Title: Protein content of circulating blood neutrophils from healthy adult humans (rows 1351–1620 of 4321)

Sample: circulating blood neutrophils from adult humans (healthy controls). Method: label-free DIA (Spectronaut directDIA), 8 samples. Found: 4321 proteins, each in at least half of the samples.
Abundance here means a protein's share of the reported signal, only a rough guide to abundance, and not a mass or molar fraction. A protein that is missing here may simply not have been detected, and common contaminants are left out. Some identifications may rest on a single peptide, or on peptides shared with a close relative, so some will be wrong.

rank,symbol,description,amount (ppm)
1351,PRPS2,Ribose-phosphate pyrophosphokinase 2,23
1352,NMT1,Glycylpeptide N-tetradecanoyltransferase 1,23
1353,DNAJA2,DnaJ homolog subfamily A member 2,23
1354,GNA11,Guanine nucleotide-binding protein subunit alpha-11,23
1355,GAPVD1,GTPase-activating protein and VPS9 domain-containing protein 1,23
1356,ATP11A,Phospholipid-transporting ATPase IH,23
1357,IARS2,"Isoleucine--tRNA ligase, mitochondrial",23
1358,TNFAIP8L2,Tumor necrosis factor alpha-induced protein 8-like protein 2,23
1359,TICAM2/TMED7,TIR domain-containing adapter molecule 2,23
1360,RRAGA,Ras-related GTP-binding protein A,23
1361,ARHGEF18,Rho guanine nucleotide exchange factor 18,23
1362,POR,NADPH--cytochrome P450 reductase,23
1363,TMEM205,Transmembrane protein 205,23
1364,PTPN11,Tyrosine-protein phosphatase non-receptor type 11,23
1365,SPCS3,Signal peptidase complex subunit 3,23
1366,CYSTM1,Cysteine-rich and transmembrane domain-containing protein 1,23
1367,UBE2D3/UBE2D2,Ubiquitin-conjugating enzyme E2 D3,23
1368,PPP6R1,Serine/threonine-protein phosphatase 6 regulatory subunit 1,23
1369,PARP4,Protein mono-ADP-ribosyltransferase PARP4,23
1370,PIK3CD,"Phosphatidylinositol 4,5-bisphosphate 3-kinase catalytic subunit delta isoform",23
1371,FUCA1,Tissue alpha-L-fucosidase,23
1372,CNPY3,Protein canopy homolog 3,23
1373,IFITM3,Interferon-induced transmembrane protein 3,23
1374,XPOT,Exportin-T,22
1375,APOA1,Apolipoprotein A-I,22
1376,ATP5MF,"ATP synthase F(0) complex subunit f, mitochondrial",22
1377,MLEC,Malectin,22
1378,PIP4K2A,Phosphatidylinositol 5-phosphate 4-kinase type-2 alpha,22
1379,FDPS,Farnesyl pyrophosphate synthase,22
1380,AKAP13,A-kinase anchor protein 13,22
1381,FGL2,Fibroleukin,22
1382,BRI3BP,BRI3-binding protein,22
1383,ETF1,Eukaryotic peptide chain release factor subunit 1,22
1384,RABL6,Rab-like protein 6,22
1385,DOP1B,Protein DOP1B,22
1386,TAOK3,Serine/threonine-protein kinase TAO3,22
1387,SORD,Sorbitol dehydrogenase,22
1388,EIF3E,Eukaryotic translation initiation factor 3 subunit E,22
1389,TBC1D5,TBC1 domain family member 5,22
1390,PPM1A,Protein phosphatase 1A,22
1391,ETFB,Electron transfer flavoprotein subunit beta,22
1392,NUMB,Protein numb homolog,22
1393,VPS18,Vacuolar protein sorting-associated protein 18 homolog,22
1394,TNFAIP2,Tumor necrosis factor alpha-induced protein 2,22
1395,PPA2,"Inorganic pyrophosphatase 2, mitochondrial",22
1396,GALK1,Galactokinase,22
1397,SH3GLB1,Endophilin-B1,22
1398,SLCO4C1,Solute carrier organic anion transporter family member 4C1,22
1399,TBK1,Serine/threonine-protein kinase TBK1,22
1400,TARDBP,TAR DNA-binding protein 43,21
1401,MEFV,Pyrin,21
1402,GGCT,Gamma-glutamylcyclotransferase,21
1403,SUCLG1,"Succinate--CoA ligase [ADP/GDP-forming] subunit alpha, mitochondrial",21
1404,ACP1,Low molecular weight phosphotyrosine protein phosphatase,21
1405,BTK,Tyrosine-protein kinase BTK,21
1406,DKC1,H/ACA ribonucleoprotein complex subunit DKC1,21
1407,MGST2,Microsomal glutathione S-transferase 2,21
1408,CBFB,Core-binding factor subunit beta,21
1409,TAP2,Antigen peptide transporter 2,21
1410,ARSA,Arylsulfatase A,21
1411,PRKAA1,5'-AMP-activated protein kinase catalytic subunit alpha-1,21
1412,RNF213,E3 ubiquitin-protein ligase RNF213,21
1413,LAMTOR4,Ragulator complex protein LAMTOR4,21
1414,PIK3R1,Phosphatidylinositol 3-kinase regulatory subunit alpha,21
1415,GABARAPL1,Gamma-aminobutyric acid receptor-associated protein-like 1,21
1416,FKBP2,Peptidyl-prolyl cis-trans isomerase FKBP2,21
1417,RNASEH2A,Ribonuclease H2 subunit A,21
1418,VTA1,Vacuolar protein sorting-associated protein VTA1 homolog,21
1419,USP39,Ubiquitin carboxyl-terminal hydrolase 39,21
1420,SSBP1,"Single-stranded DNA-binding protein, mitochondrial",21
1421,CZIB,CXXC motif containing zinc binding protein,21
1422,MGLL,Monoglyceride lipase,21
1423,PDE4D,"3',5'-cyclic-AMP phosphodiesterase 4D",20
1424,UBE2K,Ubiquitin-conjugating enzyme E2 K,20
1425,DDX5,Probable ATP-dependent RNA helicase DDX5,20
1426,NRM,Nurim,20
1427,GLO1,Lactoylglutathione lyase,20
1428,RAB41,Ras-related protein Rab-41,20
1429,MTMR3,"Phosphatidylinositol-3,5-bisphosphate 3-phosphatase MTMR3",20
1430,GM2A,Ganglioside GM2 activator,20
1431,MINDY1,Ubiquitin carboxyl-terminal hydrolase MINDY-1,20
1432,GIMAP4,GTPase IMAP family member 4,20
1433,DLST,"Dihydrolipoyllysine-residue succinyltransferase component of 2-oxoglutarate dehydrogenase complex, mitochondrial",20
1434,RUFY1,RUN and FYVE domain-containing protein 1,20
1435,IRAK3,Interleukin-1 receptor-associated kinase 3,20
1436,ACAT2,"Acetyl-CoA acetyltransferase, cytosolic",20
1437,IGHA1,Immunoglobulin heavy constant alpha 1,20
1438,GCLM,Glutamate--cysteine ligase regulatory subunit,20
1439,SPI1,Transcription factor PU.1,20
1440,PPP1R18,Phostensin,20
1441,EIF3I,Eukaryotic translation initiation factor 3 subunit I,20
1442,FARSB,Phenylalanine--tRNA ligase beta subunit,20
1443,CARS1,"Cysteine--tRNA ligase, cytoplasmic",20
1444,CHD4,Chromodomain-helicase-DNA-binding protein 4,20
1445,PTPN7,Tyrosine-protein phosphatase non-receptor type 7,20
1446,CNPY2,Protein canopy homolog 2,20
1447,TRA2B,Transformer-2 protein homolog beta,19
1448,PHKB,Phosphorylase b kinase regulatory subunit beta,19
1449,PSMD8,26S proteasome non-ATPase regulatory subunit 8,19
1450,CLIC4,Chloride intracellular channel protein 4,19
1451,MCTS1,Malignant T-cell-amplified sequence 1,19
1452,CSRP1,Cysteine and glycine-rich protein 1,19
1453,BUB3,Mitotic checkpoint protein BUB3,19
1454,C3,Complement C3,19
1455,SNX2,Sorting nexin-2,19
1456,VPS33A,Vacuolar protein sorting-associated protein 33A,19
1457,DNAJC3,DnaJ homolog subfamily C member 3,19
1458,CSNK2A1,Casein kinase II subunit alpha,19
1459,ABHD14B,Putative protein-lysine deacylase ABHD14B,19
1460,TMED2,Transmembrane emp24 domain-containing protein 2,19
1461,RPL13A,Large ribosomal subunit protein uL13,19
1462,COPS4,COP9 signalosome complex subunit 4,19
1463,VPS35L,VPS35 endosomal protein-sorting factor-like,19
1464,OSCAR,Osteoclast-associated immunoglobulin-like receptor,19
1465,TPT1,Translationally-controlled tumor protein,19
1466,RPS28,Small ribosomal subunit protein eS28,19
1467,HTATIP2,Protein HTATIP2,19
1468,GAA,Lysosomal alpha-glucosidase,19
1469,DNAJC9,DnaJ homolog subfamily C member 9,19
1470,STAT6,Signal transducer and activator of transcription 6,19
1471,ZNF512,Zinc finger protein 512,19
1472,ACOT8,Acyl-coenzyme A thioesterase 8,19
1473,SNX6,Sorting nexin-6,19
1474,SF3A3,Splicing factor 3A subunit 3,19
1475,DAZAP1,DAZ-associated protein 1,19
1476,PGRMC2,Membrane-associated progesterone receptor component 2,19
1477,HADH,"Hydroxyacyl-coenzyme A dehydrogenase, mitochondrial",19
1478,PAXX,Protein PAXX,19
1479,CUL4A,Cullin-4A,19
1480,RPS4Y1,"Small ribosomal subunit protein eS4, Y isoform 1",19
1481,DPF2,Zinc finger protein ubi-d4,18
1482,RPL36,Large ribosomal subunit protein eL36,18
1483,ACSL4,Long-chain-fatty-acid--CoA ligase 4,18
1484,AP3M1,AP-3 complex subunit mu-1,18
1485,PLPBP,Pyridoxal phosphate homeostasis protein,18
1486,CCAR1,Cell division cycle and apoptosis regulator protein 1,18
1487,ANXA2,Annexin A2,18
1488,AP1S2,AP-1 complex subunit sigma-2,18
1489,PABPN1,Polyadenylate-binding protein 2,18
1490,NAP1L4,Nucleosome assembly protein 1-like 4,18
1491,HNRNPLL,Heterogeneous nuclear ribonucleoprotein L-like,18
1492,NUP98,Nuclear pore complex protein Nup98-Nup96,18
1493,SAMHD1,Deoxynucleoside triphosphate triphosphohydrolase SAMHD1,18
1494,MANF,Mesencephalic astrocyte-derived neurotrophic factor,18
1495,TMT1A,Thiol S-methyltransferase TMT1A,18
1496,PSD4,PH and SEC7 domain-containing protein 4,18
1497,SCFD1,Sec1 family domain-containing protein 1,18
1498,TOR4A,Torsin-4A,18
1499,ALDH6A1,"Methylmalonate-semialdehyde/malonate-semialdehyde dehydrogenase [acylating], mitochondrial",18
1500,RPL9,Large ribosomal subunit protein uL6,18
1501,BROX,BRO1 domain-containing protein BROX,18
1502,NDUFA9,"NADH dehydrogenase [ubiquinone] 1 alpha subcomplex subunit 9, mitochondrial",18
1503,EIF4H,Eukaryotic translation initiation factor 4H,18
1504,HGS,Hepatocyte growth factor-regulated tyrosine kinase substrate,18
1505,SUCLG2,"Succinate--CoA ligase [GDP-forming] subunit beta, mitochondrial",18
1506,UPF1,Regulator of nonsense transcripts 1,18
1507,NLRX1,NLR family member X1,18
1508,CPT2,"Carnitine O-palmitoyltransferase 2, mitochondrial",18
1509,QNG1,Queuosine 5'-phosphate N-glycosylase/hydrolase,18
1510,THOP1,Thimet oligopeptidase,18
1511,ATP2B4,Plasma membrane calcium-transporting ATPase 4,18
1512,SERBP1,SERPINE1 mRNA-binding protein 1,18
1513,FKBP5,Peptidyl-prolyl cis-trans isomerase FKBP5,18
1514,AP1G2,AP-1 complex subunit gamma-like 2,18
1515,HEBP1,Heme-binding protein 1,18
1516,ANKRD22,Ankyrin repeat domain-containing protein 22,18
1517,NDUFS1,"NADH-ubiquinone oxidoreductase 75 kDa subunit, mitochondrial",18
1518,HIRA,Protein HIRA,18
1519,RABL3,Rab-like protein 3,18
1520,PPP6C,Serine/threonine-protein phosphatase 6 catalytic subunit,18
1521,HDHD2,Haloacid dehalogenase-like hydrolase domain-containing protein 2,18
1522,TMCO1,Calcium load-activated calcium channel,18
1523,LRRC47,Leucine-rich repeat-containing protein 47,18
1524,TGFB1,Transforming growth factor beta-1 proprotein,18
1525,ANKFY1,Rabankyrin-5,18
1526,CHMP1B,Charged multivesicular body protein 1b,18
1527,DYNC1I2,Cytoplasmic dynein 1 intermediate chain 2,18
1528,DTYMK,Thymidylate kinase,17
1529,SART3,"Spliceosome associated factor 3, U4/U6 recycling protein",17
1530,ATAD3A,ATPase family AAA domain-containing protein 3A,17
1531,CORO1B,Coronin-1B,17
1532,CYB5B,Cytochrome b5 type B,17
1533,ORM2,Alpha-1-acid glycoprotein 2,17
1534,TBCB,Tubulin-folding cofactor B,17
1535,RPS17,Small ribosomal subunit protein eS17,17
1536,SIGLEC9,Sialic acid-binding Ig-like lectin 9,17
1537,CD14,Monocyte differentiation antigen CD14,17
1538,ELMO2,Engulfment and cell motility protein 2,17
1539,TSG101,Tumor susceptibility gene 101 protein,17
1540,RPL24,Large ribosomal subunit protein eL24,17
1541,SSRP1,FACT complex subunit SSRP1,17
1542,JAK1,Tyrosine-protein kinase JAK1,17
1543,SFXN1,Sideroflexin-1,17
1544,GBP2,Guanylate-binding protein 2,17
1545,CTBP1,C-terminal-binding protein 1,17
1546,CYTH1,Cytohesin-1,17
1547,HMGN1,Non-histone chromosomal protein HMG-14,17
1548,AP2S1,AP-2 complex subunit sigma,17
1549,SLC25A20,Mitochondrial carnitine/acylcarnitine carrier protein,17
1550,DSP,Desmoplakin,17
1551,PIGK,GPI-anchor transamidase,17
1552,CFD,Complement factor D,17
1553,PSIP1,PC4 and SFRS1-interacting protein,17
1554,CDIPT,CDP-diacylglycerol--inositol 3-phosphatidyltransferase,17
1555,CD200R1,Cell surface glycoprotein CD200 receptor 1,17
1556,PRKAG1,5'-AMP-activated protein kinase subunit gamma-1,17
1557,MPDU1,Mannose-P-dolichol utilization defect 1 protein,17
1558,RASGRP4,RAS guanyl-releasing protein 4,17
1559,DHCR7,7-dehydrocholesterol reductase,17
1560,SEPTIN2,Septin-2,17
1561,EIF4A2,Eukaryotic initiation factor 4A-II,17
1562,MAPKAPK3,MAP kinase-activated protein kinase 3,17
1563,CREG1,Protein CREG1,17
1564,UBQLN1,Ubiquilin-1,17
1565,NUDT5,ADP-sugar pyrophosphatase,17
1566,COPS2,COP9 signalosome complex subunit 2,17
1567,PRPSAP1,Phosphoribosyl pyrophosphate synthase-associated protein 1,17
1568,RO60,RNA-binding protein RO60,17
1569,PUF60,Poly(U)-binding-splicing factor PUF60,17
1570,NHSL2,NHS-like protein 2,17
1571,RPS5,Small ribosomal subunit protein uS7,17
1572,AFG3L2,Mitochondrial inner membrane m-AAA protease component AFG3L2,17
1573,PIK3AP1,Phosphoinositide 3-kinase adapter protein 1,17
1574,PPIP5K2,Inositol hexakisphosphate and diphosphoinositol-pentakisphosphate kinase 2,17
1575,CTSH,Pro-cathepsin H,17
1576,SAMD9,Sterile alpha motif domain-containing protein 9,17
1577,RAB3GAP2,Rab3 GTPase-activating protein non-catalytic subunit,17
1578,SMU1,WD40 repeat-containing protein SMU1,16
1579,LPCAT1,Lysophosphatidylcholine acyltransferase 1,16
1580,SH3GL1,Endophilin-A2,16
1581,IFITM2,Interferon-induced transmembrane protein 2,16
1582,DENND3,DENN domain-containing protein 3,16
1583,DNMBP,Dynamin-binding protein,16
1584,RAB35,Ras-related protein Rab-35,16
1585,CD53,Leukocyte surface antigen CD53,16
1586,PPCS,Phosphopantothenate--cysteine ligase,16
1587,VPS52,Vacuolar protein sorting-associated protein 52 homolog,16
1588,TMX3,Protein disulfide-isomerase TMX3,16
1589,SEMA4A,Semaphorin-4A,16
1590,PITPNB,Phosphatidylinositol transfer protein beta isoform,16
1591,GPX1,Glutathione peroxidase 1,16
1592,NUP50,Nuclear pore complex protein Nup50,16
1593,SWAP70,Switch-associated protein 70,16
1594,UNC45A,Protein unc-45 homolog A,16
1595,ENOPH1,Enolase-phosphatase E1,16
1596,RPS21,Small ribosomal subunit protein eS21,16
1597,SSR1,Translocon-associated protein subunit alpha,16
1598,TRIM28,Transcription intermediary factor 1-beta,16
1599,PDK3,"[Pyruvate dehydrogenase (acetyl-transferring)] kinase isozyme 3, mitochondrial",16
1600,FCER1G,High affinity immunoglobulin epsilon receptor subunit gamma,16
1601,HIDE1,Protein HIDE1,16
1602,MAT2B,Methionine adenosyltransferase 2 subunit beta,16
1603,GAK,Cyclin-G-associated kinase,16
1604,MX2,Interferon-induced GTP-binding protein Mx2,16
1605,CASP3,Caspase-3,16
1606,LYST,Lysosomal-trafficking regulator,16
1607,STRAP,Serine-threonine kinase receptor-associated protein,16
1608,COLGALT1,Procollagen galactosyltransferase 1,16
1609,VAMP3,Vesicle-associated membrane protein 3,16
1610,FKBP8,Peptidyl-prolyl cis-trans isomerase FKBP8,16
1611,CYCS,Cytochrome c,16
1612,CD300A,CMRF35-like molecule 8,16
1613,PSMD4,26S proteasome non-ATPase regulatory subunit 4,16
1614,TRA2A,Transformer-2 protein homolog alpha,16
1615,PCID2,PCI domain-containing protein 2,16
1616,LUC7L2,Putative RNA-binding protein Luc7-like 2,16
1617,DIAPH2,Protein diaphanous homolog 2,15
1618,STXBP3,Syntaxin-binding protein 3,15
1619,AGO1,Protein argonaute-1,15
1620,PSMD7,26S proteasome non-ATPase regulatory subunit 7,15